== PP_0397, Protein kinase in Pseudomonas putida ==

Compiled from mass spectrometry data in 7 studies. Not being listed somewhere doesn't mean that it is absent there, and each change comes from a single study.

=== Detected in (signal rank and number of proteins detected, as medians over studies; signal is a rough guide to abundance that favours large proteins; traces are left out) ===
cultured cells | #48 of 1800 (7 studies, 20 to 230)

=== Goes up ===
acetate vs glucose as carbon source, in Pseudomonas putida KT2440 wild-type strain cultures: 4.4x (n=3)
glucose with acetate vs glucose alone, in Pseudomonas putida KT2440 wild-type strain cultures: 1.6x (n=3)
24 h vs 8 h in deepwell plates, in Pseudomonas putida KT2440 engineered strain 2595: 1.6x (n=3)
48 h vs 8 h in deepwell plates, in Pseudomonas putida KT2440 engineered strain 2595: 1.6x (n=3)
24 h vs 8 h in tubes, in Pseudomonas putida KT2440 engineered strain 2595: 1.5x (n=3)
48 h vs 8 h in tubes, in Pseudomonas putida KT2440 engineered strain 2595: 2x (n=3)

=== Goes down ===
CRISPRi of PP_0813, PP_1769, PP_4189 vs control strain, in Pseudomonas putida KT2440 isoprenol-producing CRISPRi strains: 1.6x (n=3)
acetate-evolved clone vs parental strain, both grown in 100 mM acetate, in genome-reduced Pseudomonas putida KT2440 SEM1.4 cells grown on acetate minimal medium: 8x (n=4)
gacA E197K and fabB L77P double mutant vs parental strain, both grown in 100 mM acetate, in genome-reduced Pseudomonas putida KT2440 SEM1.4 cells grown on acetate minimal medium: 3.2x (n=4)